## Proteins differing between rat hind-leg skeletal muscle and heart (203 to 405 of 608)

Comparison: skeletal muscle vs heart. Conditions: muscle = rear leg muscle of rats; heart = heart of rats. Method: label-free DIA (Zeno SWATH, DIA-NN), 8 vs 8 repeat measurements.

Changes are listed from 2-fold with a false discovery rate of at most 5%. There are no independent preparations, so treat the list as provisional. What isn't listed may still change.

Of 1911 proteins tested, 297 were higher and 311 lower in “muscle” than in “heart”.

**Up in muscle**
gene name	name	fold change	same direction in
Cc2d1a	Coiled-coil and C2 domain-containing protein 1A	4.1x	4/4
Ube2d2b	Ubiquitin-conjugating enzyme E2 D2B	4.1x	7/7
Pgk1	Phosphoglycerate kinase 1	4x	8/8
Ryr2	Ryanodine receptor 2	4x	8/8
Krt8	Keratin, type II cytoskeletal 8	3.9x	8/8
Nfia	Nuclear factor 1 A-type	3.9x	4/4
Acyp2	Acylphosphatase-2	3.9x	8/8
Ccdc51	Mitochondrial potassium channel	3.9x	8/8
Ment	Protein MENT	3.9x	8/8
Eef1g	Elongation factor 1-gamma	3.8x	8/8
Hmgcs2	Hydroxymethylglutaryl-CoA synthase, mitochondrial	3.8x	8/8
Cept1	Choline/ethanolaminephosphotransferase 1	3.8x	5/5
Ephx1	Epoxide hydrolase 1	3.7x	8/8
Tecr	Very-long-chain enoyl-CoA reductase	3.6x	8/8
Phkg1	Phosphorylase b kinase gamma catalytic chain, skeletal muscle/heart isoform	3.6x	8/8
Nutf2	Nuclear transport factor 2	3.6x	8/8
Gamt	Guanidinoacetate N-methyltransferase	3.6x	8/8
Ace	Angiotensin-converting enzyme	3.5x	6/6
Eif2s3y	Eukaryotic translation initiation factor 2 subunit 3, Y-linked	3.5x	6/6
Cmas	N-acylneuraminate cytidylyltransferase	3.5x	2/2
Ywhag	14-3-3 protein gamma	3.5x	8/8
Banf1	Barrier-to-autointegration factor	3.3x	8/8
Ckm	Creatine kinase M-type	3.3x	8/8
Gapdh	Glyceraldehyde-3-phosphate dehydrogenase	3.3x	8/8
Arhgap17	Rho GTPase-activating protein 17	3.3x	5/5
Prep	Prolyl endopeptidase	3.3x	8/8
Preb	Guanine nucleotide-exchange factor SEC12	3.3x	8/8
Cc2d1b	Coiled-coil and C2 domain-containing protein 1B	3.2x	7/7
Rpl27	Large ribosomal subunit protein eL27	3.2x	8/8
Edf1	Endothelial differentiation-related factor 1	3.2x	8/8
Plec	Plectin	3.2x	8/8
Epm2a	Laforin	3.2x	8/8
Tgfbr3	Transforming growth factor beta receptor type 3	3.2x	2/2
Ccdc91	Coiled-coil domain-containing protein 91	3.2x	5/5
Col1a1	Collagen alpha-1(I) chain	3.2x	8/8
Fdps	Farnesyl pyrophosphate synthase	3.1x	6/6
Grk2	Beta-adrenergic receptor kinase 1	3.1x	7/7
Rars1	Arginine--tRNA ligase, cytoplasmic	3.1x	8/8
Ier3ip1	Immediate early response 3-interacting protein 1	3.1x	5/5
Myl11	Myosin regulatory light chain 11	3.1x	8/8
Acsl4	Long-chain-fatty-acid--CoA ligase 4	3x	4/4
Homer1	Homer protein homolog 1	3x	8/8
Eml1	Echinoderm microtubule-associated protein-like 1	3x	8/8
Wdr77	Methylosome protein WDR77	3x	8/8
Derpc	Decreased expression in renal and prostate cancer protein	3x	7/7
Map2k1	Dual specificity mitogen-activated protein kinase kinase 1	3x	8/8
Ubxn1	UBX domain-containing protein 1	3x	8/8
Rpl18a	Large ribosomal subunit protein eL20	3x	8/8
Rps9	Small ribosomal subunit protein uS4	2.9x	8/8
Fxr1	RNA-binding protein FXR1	2.9x	8/8
Ahcy	Adenosylhomocysteinase	2.9x	8/8
Eef1a1	Elongation factor 1-alpha 1	2.9x	8/8
Krt19	Keratin, type I cytoskeletal 19	2.9x	8/8
Col1a2	Collagen alpha-2(I) chain	2.9x	8/8
Rpl13a	Large ribosomal subunit protein uL13	2.9x	8/8
Hopx	Homeodomain-only protein	2.9x	2/2
Eef1a2	Elongation factor 1-alpha 2	2.9x	8/8
Rps6ka1	Ribosomal protein S6 kinase alpha-1	2.9x	8/8
Cul5	Cullin-5	2.9x	8/8
Tpt1	Translationally-controlled tumor protein	2.8x	8/8
Trim72	Tripartite motif-containing protein 72	2.8x	8/8
Ddx25	ATP-dependent RNA helicase DDX25	2.8x	5/5
Cap2	Adenylyl cyclase-associated protein 2	2.8x	8/8
Ablim2	Actin-binding LIM protein 2	2.8x	8/8
Rabggta	Geranylgeranyl transferase type-2 subunit alpha	2.7x	8/8
Glo1	Lactoylglutathione lyase	2.7x	8/8
Snf8	Vacuolar-sorting protein SNF8	2.7x	4/4
Dars1	Aspartate--tRNA ligase, cytoplasmic	2.7x	8/8
Cpa3	Mast cell carboxypeptidase A	2.7x	8/8
Sult1a1	Sulfotransferase 1A1	2.7x	8/8
Sncg	Gamma-synuclein	2.7x	8/8
Gyg1	Glycogenin-1	2.7x	8/8
Napa	Alpha-soluble NSF attachment protein	2.7x	8/8
Usp2	Ubiquitin carboxyl-terminal hydrolase 2	2.7x	6/6
Minpp1	Multiple inositol polyphosphate phosphatase 1	2.7x	4/4
Prkaa2	5'-AMP-activated protein kinase catalytic subunit alpha-2	2.7x	8/8
Eif4a2	Eukaryotic initiation factor 4A-II	2.7x	8/8
Capzb	F-actin-capping protein subunit beta	2.7x	8/8
Blmh	Bleomycin hydrolase	2.7x	8/8
Capza2	F-actin-capping protein subunit alpha-2	2.7x	8/8
Cand2	Cullin-associated NEDD8-dissociated protein 2	2.6x	8/8
Hspb1	Heat shock protein beta-1	2.6x	8/8
Tmed5	Transmembrane emp24 domain-containing protein 5	2.6x	7/7
Ccdc47	PAT complex subunit CCDC47	2.6x	8/8
Ybx1	Y-box-binding protein 1	2.6x	8/8
Vamp5	Vesicle-associated membrane protein 5	2.6x	8/8
Trip10	Cdc42-interacting protein 4	2.6x	8/8
Fbxo3	F-box only protein 3	2.6x	2/2
Tppp3	Tubulin polymerization-promoting protein family member 3	2.5x	8/8
Nek7	Serine/threonine-protein kinase Nek7	2.5x	8/8
Mtdh	Protein LYRIC	2.5x	8/8
Diaph1	Protein diaphanous homolog 1	2.5x	8/8
Capns1	Calpain small subunit 1	2.5x	8/8
Pepd	Xaa-Pro dipeptidase	2.5x	8/8
Clip1	CAP-Gly domain-containing linker protein 1	2.5x	8/8
Hsd17b12	Very-long-chain 3-oxoacyl-CoA reductase	2.5x	7/7
Pdlim5	PDZ and LIM domain protein 5	2.5x	8/8
Nudt2	Bis(5'-nucleosyl)-tetraphosphatase [asymmetrical]	2.5x	8/8
Chp1	Calcineurin B homologous protein 1	2.5x	8/8
Gabarapl2	Gamma-aminobutyric acid receptor-associated protein-like 2	2.5x	6/6
Gsta1	Glutathione S-transferase alpha-1	2.5x	7/7
Gps1	COP9 signalosome complex subunit 1	2.5x	8/8

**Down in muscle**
gene name	description	fold change	same direction in
Fgg	Fibrinogen gamma chain	3.5x	8/8
Clybl	Citramalyl-CoA lyase, mitochondrial	3.5x	8/8
Cbr1	Carbonyl reductase [NADPH] 1	3.5x	8/8
P11517	Hemoglobin subunit beta-2	3.5x	8/8
Crp	C-reactive protein	3.5x	8/8
Sord	Sorbitol dehydrogenase	3.5x	8/8
Apoc1	Apolipoprotein C-I	3.4x	3/3
Sh3kbp1	SH3 domain-containing kinase-binding protein 1	3.4x	4/4
Ddah1	N(G),N(G)-dimethylarginine dimethylaminohydrolase 1	3.4x	8/8
Apoa4	Apolipoprotein A-IV	3.4x	8/8
Apoa1	Apolipoprotein A-I	3.4x	8/8
Kyat3	Kynurenine--oxoglutarate transaminase 3	3.4x	8/8
Capg	Macrophage-capping protein	3.4x	2/2
Them4	Acyl-coenzyme A thioesterase THEM4	3.4x	7/7
Echs1	Enoyl-CoA hydratase, mitochondrial	3.4x	8/8
Ndufv3	NADH dehydrogenase [ubiquinone] flavoprotein 3, mitochondrial	3.4x	8/8
Fabp5	Fatty acid-binding protein 5	3.4x	8/8
Fbln5	Fibulin-5	3.4x	8/8
Hprt1	Hypoxanthine-guanine phosphoribosyltransferase	3.4x	8/8
Ahsg	Alpha-2-HS-glycoprotein	3.4x	8/8
Phyh	Phytanoyl-CoA dioxygenase, peroxisomal	3.4x	8/8
Ddt	D-dopachrome decarboxylase	3.3x	8/8
Fmc1	Protein FMC1 homolog	3.3x	4/4
Idh2	Isocitrate dehydrogenase [NADP], mitochondrial	3.3x	8/8
Cavin2	Caveolae-associated protein 2	3.3x	8/8
Itih3	Inter-alpha-trypsin inhibitor heavy chain H3	3.3x	8/8
Aldh2	Aldehyde dehydrogenase, mitochondrial	3.3x	8/8
Atp2a2	Sarcoplasmic/endoplasmic reticulum calcium ATPase 2	3.2x	8/8
A1m	Alpha-1-macroglobulin	3.2x	8/8
Nherf2	Na(+)/H(+) exchange regulatory cofactor NHE-RF2	3.2x	5/5
Gpc1	Glypican-1	3.2x	5/5
Ghitm	Growth hormone-inducible transmembrane protein	3.2x	4/4
C8b	Complement component C8 beta chain	3.2x	3/3
Slc27a1	Long-chain fatty acid transport protein 1	3.1x	8/8
Hsdl2	Hydroxysteroid dehydrogenase-like protein 2	3.1x	8/8
A1i3	Alpha-1-inhibitor 3	3.1x	8/8
Ezr	Ezrin	3.1x	6/6
Map1	T-kininogen 1	3.1x	8/8
Abcd3	ATP-binding cassette sub-family D member 3	3.1x	4/4
Hspe1	10 kDa heat shock protein, mitochondrial	3.1x	8/8
Eln	Elastin	3.1x	4/4
Aldh1a1	Aldehyde dehydrogenase 1A1	3.1x	8/8
Ecm1	Extracellular matrix protein 1	3x	4/4
Ak2	Adenylate kinase 2, mitochondrial	3x	8/8
Mug1	Murinoglobulin-1	3x	8/8
Ftl1	Ferritin light chain 1	3x	4/4
Msrb2	Methionine-R-sulfoxide reductase B2, mitochondrial	3x	4/4
Sptbn2	Spectrin beta chain, non-erythrocytic 2	3x	8/8
Mt-atp8	ATP synthase F(0) complex subunit 8	3x	8/8
Bckdha	2-oxoisovalerate dehydrogenase subunit alpha, mitochondrial	3x	8/8
Hadh	Hydroxyacyl-coenzyme A dehydrogenase, mitochondrial	3x	8/8
Aldh5a1	Succinate-semialdehyde dehydrogenase, mitochondrial	3x	8/8
Ttr	Transthyretin	3x	8/8
Cltb	Clathrin light chain B	3x	8/8
Lyrm7	Complex III assembly factor LYRM7	3x	5/5
Gclc	Glutamate--cysteine ligase catalytic subunit	2.9x	4/4
Cox5a	Cytochrome c oxidase subunit 5A, mitochondrial	2.9x	8/8
Slmap	Sarcolemmal membrane-associated protein	2.9x	8/8
Ppif	Peptidyl-prolyl cis-trans isomerase F, mitochondrial	2.9x	4/4
Timm8a	Mitochondrial import inner membrane translocase subunit Tim8 A	2.9x	8/8
Vcl	Vinculin	2.9x	8/8
P56571	ES1 protein homolog, mitochondrial	2.9x	8/8
Hbb	Hemoglobin subunit beta-1	2.8x	8/8
Fdx1	Adrenodoxin, mitochondrial	2.8x	8/8
Myl4	Myosin light chain 4	2.8x	8/8
Atp5pf	ATP synthase peripheral stalk subunit F6, mitochondrial	2.8x	8/8
Bckdhb	2-oxoisovalerate dehydrogenase subunit beta, mitochondrial	2.8x	8/8
Fubp1	Far upstream element-binding protein 1	2.7x	8/8
Etfb	Electron transfer flavoprotein subunit beta	2.7x	8/8
Gimap4	GTPase IMAP family member 4	2.7x	8/8
Ppp1r12a	Protein phosphatase 1 regulatory subunit 12A	2.7x	5/5
Uqcrfs1	Cytochrome b-c1 complex subunit Rieske, mitochondrial	2.7x	8/8
Cpt2	Carnitine O-palmitoyltransferase 2, mitochondrial	2.7x	8/8
Fth1	Ferritin heavy chain	2.7x	5/5
Apoh	Beta-2-glycoprotein 1	2.7x	8/8
Hspd1	60 kDa heat shock protein, mitochondrial	2.7x	8/8
Gfm2	Ribosome-releasing factor 2, mitochondrial	2.7x	5/5
Ndufs4	NADH dehydrogenase [ubiquinone] iron-sulfur protein 4, mitochondrial	2.7x	8/8
Ccdc33	Coiled-coil domain-containing protein 33	2.7x	5/5
Hspa9	Stress-70 protein, mitochondrial	2.7x	8/8
Q642A4	UPF0598 protein C8orf82 homolog	2.7x	7/7
Timm13	Mitochondrial import inner membrane translocase subunit Tim13	2.7x	8/8
Acads	Short-chain specific acyl-CoA dehydrogenase, mitochondrial	2.6x	8/8
Sod1	Superoxide dismutase [Cu-Zn]	2.6x	8/8
C3	Complement C3	2.6x	8/8
Itpr2	Inositol 1,4,5-trisphosphate-gated calcium channel ITPR2	2.6x	6/6
Anxa3	Annexin A3	2.6x	8/8
Ndufb1	NADH dehydrogenase [ubiquinone] 1 beta subcomplex subunit 1	2.6x	8/8
Scp2	Sterol carrier protein 2	2.6x	8/8
Aifm1	Apoptosis-inducing factor 1, mitochondrial	2.6x	8/8
Afdn	Afadin	2.6x	2/2
Grb14	Growth factor receptor-bound protein 14	2.6x	4/4
Bsg	Basigin	2.5x	8/8
Aprt	Adenine phosphoribosyltransferase	2.5x	8/8
Fabp3	Fatty acid-binding protein, heart	2.5x	8/8
Timm8b	Mitochondrial import inner membrane translocase subunit Tim8 B	2.5x	8/8
Serpind1	Heparin cofactor 2	2.5x	2/2
Itga7	Integrin alpha-7	2.5x	8/8
Dmac2l	ATP synthase subunit s, mitochondrial	2.5x	8/8
Rab1b	Ras-related protein Rab-1B	2.5x	5/5
Tjp1	Tight junction protein ZO-1	2.5x	8/8